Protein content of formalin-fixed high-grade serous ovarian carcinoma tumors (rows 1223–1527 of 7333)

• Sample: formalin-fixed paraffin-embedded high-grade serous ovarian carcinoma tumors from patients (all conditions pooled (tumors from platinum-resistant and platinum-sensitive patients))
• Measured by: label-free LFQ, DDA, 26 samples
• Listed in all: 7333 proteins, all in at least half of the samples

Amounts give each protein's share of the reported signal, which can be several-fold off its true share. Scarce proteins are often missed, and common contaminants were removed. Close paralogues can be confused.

Biliverdin reductase A (BLVRA) [P53004]: 0.013%; Tripeptidyl-peptidase 2 (TPP2) [P29144]: 0.013%; Acyl-CoA-binding protein (DBI) [P07108]: 0.013%; Microfibrillar-associated protein 2 (MFAP2) [P55001]: 0.013%; Large proline-rich protein BAG6 (BAG6) [P46379]: 0.013%; Glycogen phosphorylase, liver form (PYGL) [P06737]: 0.013%; Transcription factor A, mitochondrial (TFAM) [Q00059]: 0.013%; EH domain-containing protein 1 (EHD1) [Q9H4M9]: 0.013%; Ribonucleases P/MRP protein subunit POP1 (POP1) [Q99575]: 0.013%; Microtubule-associated protein 1S (MAP1S) [Q66K74]: 0.013%; Tubulin beta-3 chain (TUBB3) [Q13509]: 0.013%; Gamma-enolase (ENO2) [P09104]: 0.013%; E3 UFM1-protein ligase 1 (UFL1) [O94874]: 0.013%; Transmembrane emp24 domain-containing protein 9 (TMED9) [Q9BVK6]: 0.013%; Nuclear RNA export factor 1 (NXF1) [Q9UBU9]: 0.013%; Methylcrotonoyl-CoA carboxylase beta chain, mitochondrial (MCCC2) [Q9HCC0]: 0.013%; Putative protein-lysine deacylase ABHD14B (ABHD14B) [Q96IU4]: 0.013%; Zinc finger protein 185 (ZNF185) [O15231]: 0.013%; Cysteine--tRNA ligase, cytoplasmic (CARS1) [P49589]: 0.013%; Lymphocyte-specific protein 1 (LSP1) [P33241]: 0.013%; RNA cytidine acetyltransferase (NAT10) [Q9H0A0]: 0.013%; Stomatin (STOM) [P27105]: 0.013%.
Muscleblind-like protein 1 (MBNL1) [Q9NR56]: 0.013%; AP-2 complex subunit alpha-2 (AP2A2) [O94973]: 0.013%; Mitochondrial-processing peptidase subunit alpha (PMPCA) [Q10713]: 0.013%; Ran GTPase-activating protein 1 (RANGAP1) [P46060]: 0.013%; Signal recognition particle receptor subunit alpha (SRPRA) [P08240]: 0.013%; Proteasome subunit beta type-9 (PSMB9) [P28065]: 0.013%; Myotrophin (MTPN) [P58546]: 0.012%; Eukaryotic translation initiation factor 2A (EIF2A) [Q9BY44]: 0.012%; Hematopoietic lineage cell-specific protein (HCLS1) [P14317]: 0.012%; Complex I assembly factor ACAD9, mitochondrial (ACAD9) [Q9H845]: 0.012%; Antithrombin-III (SERPINC1) [P01008]: 0.012%; Acyl-coenzyme A thioesterase 9, mitochondrial (ACOT9) [Q9Y305]: 0.012%; Heat shock-related 70 kDa protein 2 (HSPA2) [P54652]: 0.012%; Torsin-1A-interacting protein 1 (TOR1AIP1) [Q5JTV8]: 0.012%; L-amino-acid oxidase (IL4I1) [Q96RQ9]: 0.012%; ATP-dependent RNA helicase DDX42 (DDX42) [Q86XP3]: 0.012%; Serine/threonine-protein phosphatase 2A activator (PTPA) [Q15257]: 0.012%; Cytochrome b-c1 complex subunit Rieske, mitochondrial (UQCRFS1/UQCRFS1P1) [P47985]: 0.012%; Cartilage intermediate layer protein 1 (CILP) [O75339]: 0.012%; Ras GTPase-activating-like protein IQGAP2 (IQGAP2) [Q13576]: 0.012%; Protein SGT1 homolog (SUGT1) [Q9Y2Z0]: 0.012%; RNA-binding protein EWS (EWSR1) [Q01844]: 0.012%.
LEM domain-containing protein 2 (LEMD2) [Q8NC56]: 0.012%; 28S rRNA (cytosine(4447)-C(5))-methyltransferase (NOP2) [P46087]: 0.012%; Regulation of nuclear pre-mRNA domain-containing protein 1B (RPRD1B) [Q9NQG5]: 0.012%; Transmembrane emp24 domain-containing protein 2 (TMED2) [Q15363]: 0.012%; Sorting nexin-6 (SNX6) [Q9UNH7]: 0.012%; Vacuolar protein sorting-associated protein 26A (VPS26A) [O75436]: 0.012%; Histone deacetylase 1 (HDAC1) [Q13547]: 0.012%; Tropomodulin-3 (TMOD3) [Q9NYL9]: 0.012%; Platelet-activating factor acetylhydrolase IB subunit alpha2 (PAFAH1B2) [P68402]: 0.012%; Procollagen-lysine,2-oxoglutarate 5-dioxygenase 1 (PLOD1) [Q02809]: 0.012%; ATPase GET3 (GET3) [O43681]: 0.012%; Non-histone chromosomal protein HMG-14 (HMGN1) [P05114]: 0.012%; DnaJ homolog subfamily B member 11 (DNAJB11) [Q9UBS4]: 0.012%; Pyrroline-5-carboxylate reductase 1, mitochondrial (PYCR1) [P32322]: 0.012%; Complement C1q subcomponent subunit C (C1QC) [P02747]: 0.012%; Proteasome subunit beta type-3 (PSMB3) [P49720]: 0.012%; Adenylate kinase isoenzyme 1 (AK1) [P00568]: 0.012%; Prostaglandin G/H synthase 1 (PTGS1) [P23219]: 0.012%; Transcription elongation regulator 1 (TCERG1) [O14776]: 0.012%; ATP-dependent RNA helicase DDX19A (DDX19A) [Q9NUU7]: 0.012%; Catechol O-methyltransferase (COMT) [P21964]: 0.012%; V-type proton ATPase subunit E 1 (ATP6V1E1) [P36543]: 0.012%.
Protein misato homolog 1 (MSTO1) [Q9BUK6]: 0.012%; Mitochondrial proton/calcium exchanger protein (LETM1) [O95202]: 0.012%; Transcription elongation factor SPT5 (SUPT5H) [O00267]: 0.012%; Ras-related protein Rab-1B (RAB1B) [Q9H0U4]: 0.012%; Importin subunit alpha-1 (KPNA2) [P52292]: 0.012%; Monocyte differentiation antigen CD14 (CD14) [P08571]: 0.012%; U5 small nuclear ribonucleoprotein 40 kDa protein (SNRNP40) [Q96DI7]: 0.012%; Methyl-CpG-binding protein 2 (MECP2) [P51608]: 0.012%; Activity-dependent neuroprotector homeobox protein (ADNP) [Q9H2P0]: 0.012%; Alpha-2-macroglobulin receptor-associated protein (LRPAP1) [P30533]: 0.012%; Serine/threonine-protein phosphatase 2A catalytic subunit alpha isoform (PPP2CA) [P67775]: 0.012%; COP9 signalosome complex subunit 7b (COPS7B) [Q9H9Q2]: 0.012%; Reticulocalbin-2 (RCN2) [Q14257]: 0.012%; Proteasome adapter and scaffold protein ECM29 (ECPAS) [Q5VYK3]: 0.012%; DnaJ homolog subfamily A member 2 (DNAJA2) [O60884]: 0.012%; CD59 glycoprotein (CD59) [P13987]: 0.012%; MARCKS-related protein (MARCKSL1) [P49006]: 0.012%; Bifunctional 3'-phosphoadenosine 5'-phosphosulfate synthase 1 (PAPSS1) [O43252]: 0.012%; CD9 antigen (CD9) [P21926]: 0.012%; KN motif and ankyrin repeat domain-containing protein 2 (KANK2) [Q63ZY3]: 0.012%; NEDD8-conjugating enzyme Ubc12 (UBE2M) [P61081]: 0.012%; Sorting and assembly machinery component 50 homolog (SAMM50) [Q9Y512]: 0.012%.
Profilin-2 (PFN2) [P35080]: 0.012%; Sepiapterin reductase (SPR) [P35270]: 0.012%; Persulfide dioxygenase ETHE1, mitochondrial (ETHE1) [O95571]: 0.012%; Nuclear pore complex protein Nup214 (NUP214) [P35658]: 0.012%; Ras-related protein Ral-A (RALA) [P11233]: 0.012%; Protein VAC14 homolog (VAC14) [Q08AM6]: 0.012%; Protein enabled homolog (ENAH) [Q8N8S7]: 0.012%; Small nuclear ribonucleoprotein G (SNRPG/SNRPGP15) [P62308]: 0.012%; Pyrroline-5-carboxylate reductase 3 (PYCR3) [Q53H96]: 0.012%; Coronin-7 (CORO7) [P57737]: 0.012%; Nuclear pore complex protein Nup153 (NUP153) [P49790]: 0.012%; RNA-binding protein 25 (RBM25) [P49756]: 0.012%; Very-long-chain 3-oxoacyl-CoA reductase (HSD17B12) [Q53GQ0]: 0.012%; Hypoxanthine-guanine phosphoribosyltransferase (HPRT1) [P00492]: 0.012%; DNA-directed RNA polymerase II subunit RPB2 (POLR2B) [P30876]: 0.012%; Nestin (NES) [P48681]: 0.012%; Epithelial cell adhesion molecule (EPCAM) [P16422]: 0.012%; PRA1 family protein 3 (ARL6IP5) [O75915]: 0.012%; Very-long-chain (3R)-3-hydroxyacyl-CoA dehydratase 3 (HACD3) [Q9P035]: 0.011%; Malectin (MLEC) [Q14165]: 0.011%; Protein unc-45 homolog A (UNC45A) [Q9H3U1]: 0.011%; Septin-8 (SEPTIN8) [Q92599]: 0.011%.
Phosphomevalonate kinase (PMVK) [Q15126]: 0.011%; eIF5-mimic protein 1 (BZW2) [Q9Y6E2]: 0.011%; Golgi apparatus protein 1 (GLG1) [Q92896]: 0.011%; Vacuolar protein sorting-associated protein 29 (VPS29) [Q9UBQ0]: 0.011%; Radixin (RDX) [P35241]: 0.011%; Zinc finger RNA-binding protein (ZFR) [Q96KR1]: 0.011%; BUB3-interacting and GLEBS motif-containing protein ZNF207 (ZNF207) [O43670]: 0.011%; Alpha-soluble NSF attachment protein (NAPA) [P54920]: 0.011%; Nucleolar transcription factor 1 (UBTF) [P17480]: 0.011%; Unconventional myosin-VI (MYO6) [Q9UM54]: 0.011%; BAR/IMD domain-containing adapter protein 2 (BAIAP2) [Q9UQB8]: 0.011%; Ras suppressor protein 1 (RSU1) [Q15404]: 0.011%; Glutathione S-transferase Mu 2 (GSTM2) [P28161]: 0.011%; Nucleosome assembly protein 1-like 1 (NAP1L1) [P55209]: 0.011%; Mitochondrial import receptor subunit TOM34 (TOMM34) [Q15785]: 0.011%; Endoplasmic reticulum aminopeptidase 1 (ERAP1) [Q9NZ08]: 0.011%; ATPase inhibitor, mitochondrial (ATP5IF1) [Q9UII2]: 0.011%; N(G),N(G)-dimethylarginine dimethylaminohydrolase 1 (DDAH1) [O94760]: 0.011%; Aspartyl/asparaginyl beta-hydroxylase (ASPH) [Q12797]: 0.011%; Acyl-protein thioesterase 1 (LYPLA1) [O75608]: 0.011%; Arginine and glutamate-rich protein 1 (ARGLU1) [Q9NWB6]: 0.011%; S-methyl-5'-thioadenosine phosphorylase (MTAP) [Q13126]: 0.011%.
Eukaryotic translation initiation factor 3 subunit J (EIF3J) [O75822]: 0.011%; Actin-related protein 2/3 complex subunit 1A (ARPC1A) [Q92747]: 0.011%; Enhancer of mRNA-decapping protein 4 (EDC4) [Q6P2E9]: 0.011%; Transcriptional repressor p66-alpha (GATAD2A) [Q86YP4]: 0.011%; SNW domain-containing protein 1 (SNW1) [Q13573]: 0.011%; Isochorismatase domain-containing protein 2 (ISOC2) [Q96AB3]: 0.011%; Afadin (AFDN) [P55196]: 0.011%; Adenylate kinase 4, mitochondrial (AK4) [P27144]: 0.011%; Mitochondrial antiviral-signaling protein (MAVS) [Q7Z434]: 0.011%; ATP synthase F(0) complex subunit g, mitochondrial (ATP5MG) [O75964]: 0.011%; Exportin-5 (XPO5) [Q9HAV4]: 0.011%; Serine/threonine-protein kinase OSR1 (OXSR1) [O95747]: 0.011%; N-alpha-acetyltransferase 15, NatA auxiliary subunit (NAA15) [Q9BXJ9]: 0.011%; Transcriptional coactivator YAP1 (YAP1) [P46937]: 0.011%; WD40 repeat-containing protein SMU1 (SMU1) [Q2TAY7]: 0.011%; Adenosine 5'-monophosphoramidase HINT2 (HINT2) [Q9BX68]: 0.011%; Protein disulfide-isomerase A5 (PDIA5) [Q14554]: 0.011%; Complement C1q subcomponent subunit B (C1QB) [P02746]: 0.011%; Mannose-1-phosphate guanylyltransferase catalytic subunit beta (GMPPB) [Q9Y5P6]: 0.011%; Interferon-inducible double-stranded RNA-dependent protein kinase activator A (PRKRA) [O75569]: 0.011%; Nuclear pore complex protein Nup133 (NUP133) [Q8WUM0]: 0.011%; Prefoldin subunit 2 (PFDN2) [Q9UHV9]: 0.011%.
Supervillin (SVIL) [O95425]: 0.011%; cAMP-dependent protein kinase catalytic subunit alpha (PRKACA) [P17612]: 0.011%; Protein transport protein Sec24D (SEC24D) [O94855]: 0.011%; NADPH:adrenodoxin oxidoreductase, mitochondrial (FDXR) [P22570]: 0.011%; Splicing factor 45 (RBM17) [Q96I25]: 0.011%; Saccharopine dehydrogenase-like oxidoreductase (SCCPDH) [Q8NBX0]: 0.011%; Protein transport protein Sec61 subunit beta (SEC61B) [P60468]: 0.011%; Guanine nucleotide-binding protein G(I)/G(S)/G(O) subunit gamma-12 (GNG12) [Q9UBI6]: 0.011%; BolA-like protein 2 (BOLA2) [Q9H3K6]: 0.011%; Prefoldin subunit 5 (PFDN5) [Q99471]: 0.011%; RNA-binding protein RO60 (RO60) [P10155]: 0.011%; Antiviral innate immune response effector IFIT1 (IFIT1) [P09914]: 0.011%; 3-ketoacyl-CoA thiolase, peroxisomal (ACAA1) [P09110]: 0.011%; Putative heat shock protein HSP 90-beta 4 (HSP90AB4P) [Q58FF6]: 0.011%; Developmentally-regulated GTP-binding protein 1 (DRG1) [Q9Y295]: 0.011%; Vesicle-associated membrane protein 8 (VAMP8) [Q9BV40]: 0.011%; Mesencephalic astrocyte-derived neurotrophic factor (MANF) [P55145]: 0.011%; Creatine kinase U-type, mitochondrial (CKMT1A) [P12532]: 0.011%; Prostacyclin synthase (PTGIS) [Q16647]: 0.011%; Tyrosine-protein phosphatase non-receptor type 11 (PTPN11) [Q06124]: 0.011%; Fatty acid-binding protein, adipocyte (FABP4) [P15090]: 0.011%; Serine/threonine-protein phosphatase PP1-alpha catalytic subunit (PPP1CA) [P62136]: 0.011%.
Alpha-parvin (PARVA) [Q9NVD7]: 0.011%; Double-strand break repair protein MRE11 (MRE11) [P49959]: 0.011%; 1,4-alpha-glucan-branching enzyme (GBE1) [Q04446]: 0.011%; Four and a half LIM domains protein 2 (FHL2) [Q14192]: 0.011%; Secretory carrier-associated membrane protein 3 (SCAMP3) [O14828]: 0.011%; Collagen alpha-2(V) chain (COL5A2) [P05997]: 0.011%; Nesprin-2 (SYNE2) [Q8WXH0]: 0.011%; Lysosome membrane protein 2 (SCARB2) [Q14108]: 0.011%; Gamma-interferon-inducible lysosomal thiol reductase (IFI30) [P13284]: 0.011%; Glia maturation factor beta (GMFB) [P60983]: 0.011%; Thiosulfate:glutathione sulfurtransferase (TSTD1) [Q8NFU3]: 0.011%; RNA-binding protein 12 (RBM12) [Q9NTZ6]: 0.011%; Tubulin alpha-4A chain (TUBA4A) [P68366]: 0.011%; Mitochondrial import receptor subunit TOM40 homolog (TOMM40) [O96008]: 0.011%; Alpha-crystallin B chain (CRYAB) [P02511]: 0.011%; Na(+)/H(+) exchange regulatory cofactor NHE-RF2 (NHERF2) [Q15599]: 0.011%; DnaJ homolog subfamily C member 13 (DNAJC13) [O75165]: 0.011%; UMP-CMP kinase (CMPK1) [P30085]: 0.011%; Ribose-phosphate pyrophosphokinase 1 (PRPS1) [P60891]: 0.011%; Rho-associated protein kinase 1 (ROCK1) [Q13464]: 0.011%; Clathrin light chain B (CLTB) [P09497]: 0.011%; Kinesin light chain 1 (KLC1) [Q07866]: 0.011%.
Intercellular adhesion molecule 1 (ICAM1) [P05362]: 0.01%; AP-3 complex subunit delta-1 (AP3D1) [O14617]: 0.01%; Pre-mRNA-processing factor 40 homolog A (PRPF40A) [O75400]: 0.01%; SPATS2-like protein (SPATS2L) [Q9NUQ6]: 0.01%; AT-rich interactive domain-containing protein 4B (ARID4B) [Q4LE39]: 0.01%, found in 25 of 26; Succinate-semialdehyde dehydrogenase, mitochondrial (ALDH5A1) [P51649]: 0.01%; Oxysterol-binding protein 1 (OSBP) [P22059]: 0.01%; Methylcrotonoyl-CoA carboxylase subunit alpha, mitochondrial (MCCC1) [Q96RQ3]: 0.01%; Antiviral innate immune response receptor RIG-I (RIGI) [O95786]: 0.01%; Phosphoacetylglucosamine mutase (PGM3) [O95394]: 0.01%; Flotillin-2 (FLOT2) [Q14254]: 0.01%; U6 snRNA-associated Sm-like protein LSm6 (LSM6) [P62312]: 0.01%; 26S proteasome non-ATPase regulatory subunit 14 (PSMD14) [O00487]: 0.01%; Complement C1s subcomponent (C1S) [P09871]: 0.01%; Cysteine and glycine-rich protein 2 (CSRP2) [Q16527]: 0.01%; Eukaryotic translation initiation factor 3 subunit M (EIF3M) [Q7L2H7]: 0.01%; Polypeptide N-acetylgalactosaminyltransferase 2 (GALNT2) [Q10471]: 0.01%; Thiosulfate sulfurtransferase (TST) [Q16762]: 0.01%; Thioredoxin domain-containing protein 17 (TXNDC17) [Q9BRA2]: 0.01%; Scavenger receptor cysteine-rich type 1 protein M130 (CD163) [Q86VB7]: 0.01%; Platelet-derived growth factor receptor beta (PDGFRB) [P09619]: 0.01%; Peptidyl-prolyl cis-trans isomerase F, mitochondrial (PPIF) [P30405]: 0.01%.
Sister chromatid cohesion protein PDS5 homolog A (PDS5A) [Q29RF7]: 0.01%; Leucine-rich repeat flightless-interacting protein 1 (LRRFIP1) [Q32MZ4]: 0.01%; LIM and senescent cell antigen-like-containing domain protein 1 (LIMS1) [P48059]: 0.01%; Ubiquitin-like modifier-activating enzyme 6 (UBA6) [A0AVT1]: 0.01%; Prefoldin subunit 6 (PFDN6) [O15212]: 0.01%; Protein AHNAK2 (AHNAK2) [Q8IVF2]: 0.01%; Cleavage stimulation factor subunit 2 tau variant (CSTF2T) [Q9H0L4]: 0.01%; Reticulocalbin-3 (RCN3) [Q96D15]: 0.01%; 26S proteasome non-ATPase regulatory subunit 8 (PSMD8) [P48556]: 0.01%; Beta-hexosaminidase subunit beta (HEXB) [P07686]: 0.01%; Phosphoribosylformylglycinamidine synthase (PFAS) [O15067]: 0.01%; Syntaxin-7 (STX7) [O15400]: 0.01%; Galactokinase (GALK1) [P51570]: 0.01%; Signal peptide peptidase (HM13) [Q8TCT9]: 0.01%; YLP motif-containing protein 1 (YLPM1) [P49750]: 0.01%; Plakophilin-2 (PKP2) [Q99959]: 0.01%; Pleiotropic regulator 1 (PLRG1) [O43660]: 0.01%; Melanoma-associated antigen D2 (MAGED2) [Q9UNF1]: 0.01%; SAFB-like transcription modulator (SLTM) [Q9NWH9]: 0.01%; Procollagen-lysine,2-oxoglutarate 5-dioxygenase 2 (PLOD2) [O00469]: 0.01%; Poly(A)-specific ribonuclease PARN (PARN) [O95453]: 0.01%; Multifunctional procollagen lysine hydroxylase and glycosyltransferase LH3 (PLOD3) [O60568]: 0.0099%.
Fumarylacetoacetase (FAH) [P16930]: 0.0099%; Serine/threonine-protein phosphatase 5 (PPP5C) [P53041]: 0.0099%; Deoxyuridine 5'-triphosphate nucleotidohydrolase, mitochondrial (DUT) [P33316]: 0.0099%; Aldehyde dehydrogenase family 16 member A1 (ALDH16A1) [Q8IZ83]: 0.0099%; Golgi resident protein GCP60 (ACBD3) [Q9H3P7]: 0.0098%; Casein kinase II subunit beta (CSNK2B) [P67870]: 0.0098%; Guanine nucleotide-binding protein-like 3 (GNL3) [Q9BVP2]: 0.0098%; Ubiquitin carboxyl-terminal hydrolase 39 (USP39) [Q53GS9]: 0.0098%; Transcription factor BTF3 homolog 4 (BTF3L4) [Q96K17]: 0.0098%; Mitogen-activated protein kinase 3 (MAPK3) [P27361]: 0.0098%; Protein transport protein Sec16A (SEC16A) [O15027]: 0.0098%; Tyrosine-protein phosphatase non-receptor type 23 (PTPN23) [Q9H3S7]: 0.0097%; Cleavage and polyadenylation specificity factor subunit 7 (CPSF7) [Q8N684]: 0.0097%; Coatomer subunit zeta-1 (COPZ1) [P61923]: 0.0097%; Tricarboxylate transport protein, mitochondrial (SLC25A1) [P53007]: 0.0097%; Interferon-induced protein with tetratricopeptide repeats 3 (IFIT3) [O14879]: 0.0097%; Protein FAM98B (FAM98B) [Q52LJ0]: 0.0097%; Heme-binding protein 2 (HEBP2) [Q9Y5Z4]: 0.0097%; Selenide, water dikinase 1 (SEPHS1) [P49903]: 0.0096%; Collagen alpha-2(IV) chain (COL4A2) [P08572]: 0.0096%; MYG1 exonuclease (MYG1) [Q9HB07]: 0.0096%; Protein CutA (CUTA) [O60888]: 0.0096%.
Transmembrane protein 205 (TMEM205) [Q6UW68]: 0.0096%; Protein lin-7 homolog C (LIN7C) [Q9NUP9]: 0.0096%; PDZ and LIM domain protein 4 (PDLIM4) [P50479]: 0.0096%; Jupiter microtubule associated homolog 1 (JPT1) [Q9UK76]: 0.0096%; Lipase maturation factor (LMF1) [H3BVI4]: 0.0096%; Solute carrier family 2, facilitated glucose transporter member 1 (SLC2A1) [P11166]: 0.0096%; Switch-associated protein 70 (SWAP70) [Q9UH65]: 0.0096%; U2 small nuclear ribonucleoprotein B'' (SNRPB2) [P08579]: 0.0096%; Kinesin-like protein KIF3B (KIF3B) [O15066]: 0.0095%; Isocitrate dehydrogenase [NAD] subunit beta, mitochondrial (IDH3B) [O43837]: 0.0095%; Clathrin interactor 1 (CLINT1) [Q14677]: 0.0095%; Protein phosphatase 3 catalytic subunit alpha (PPP3CA) [Q08209]: 0.0095%; DNA-directed RNA polymerase II subunit RPB1 (POLR2A) [P24928]: 0.0095%; Ribosome maturation protein SBDS (SBDS) [Q9Y3A5]: 0.0095%; Serpin B9 (SERPINB9) [P50453]: 0.0095%; SEC23-interacting protein (SEC23IP) [Q9Y6Y8]: 0.0095%; OCIA domain-containing protein 1 (OCIAD1) [Q9NX40]: 0.0095%; C-terminal-binding protein 1 (CTBP1) [Q13363]: 0.0095%; ATP synthase F(1) complex subunit epsilon, mitochondrial (ATP5F1E/ATP5F1EP2) [P56381]: 0.0095%; Dual specificity mitogen-activated protein kinase kinase 2 (MAP2K2) [P36507]: 0.0095%; Cullin-3 (CUL3) [Q13618]: 0.0095%; Adenylosuccinate lyase (ADSL) [P30566]: 0.0095%.
E3 ubiquitin-protein ligase BRE1B (RNF40) [O75150]: 0.0095%; EH domain-containing protein 2 (EHD2) [Q9NZN4]: 0.0095%; Calcium-regulated heat-stable protein 1 (CARHSP1) [Q9Y2V2]: 0.0094%; NADH dehydrogenase [ubiquinone] flavoprotein 1, mitochondrial (NDUFV1) [P49821]: 0.0094%; C-type mannose receptor 2 (MRC2) [Q9UBG0]: 0.0094%; Acetyl-CoA acetyltransferase, cytosolic (ACAT2) [Q9BWD1]: 0.0094%; Protein mono-ADP-ribosyltransferase PARP9 (PARP9) [Q8IXQ6]: 0.0094%; Protein HID1 (HID1) [Q8IV36]: 0.0094%; Receptor-type tyrosine-protein phosphatase F (PTPRF) [P10586]: 0.0094%; Thymidylate kinase (DTYMK) [P23919]: 0.0094%; Alpha-endosulfine (ENSA) [O43768]: 0.0094%; Rho-associated protein kinase 2 (ROCK2) [O75116]: 0.0094%; Protein phosphatase 1 regulatory subunit 7 (PPP1R7) [Q15435]: 0.0093%; Basigin (BSG) [P35613]: 0.0093%; ATP synthase F(0) complex subunit e, mitochondrial (ATP5ME) [P56385]: 0.0093%; Bone marrow stromal antigen 2 (BST2) [Q10589]: 0.0093%; Complement component 1 Q subcomponent-binding protein, mitochondrial (C1QBP) [Q07021]: 0.0093%; Vacuolar protein sorting-associated protein 4B (VPS4B) [O75351]: 0.0093%; Uridine 5'-monophosphate synthase (UMPS) [P11172]: 0.0093%.